# N-Methyltyrosine

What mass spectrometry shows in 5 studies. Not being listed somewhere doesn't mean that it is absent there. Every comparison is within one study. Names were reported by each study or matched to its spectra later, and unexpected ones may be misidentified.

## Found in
- stool (Homo sapiens)	1 study
- jejunum lumen (Homo sapiens)	1 study
- blood plasma (Mus musculus)	1 study
- several tissues (Pterocarpus macrocarpus)	1 study
- small intestine lumen (microbial community with Homo sapiens)	1 study
- stool (microbial community with Homo sapiens)	1 study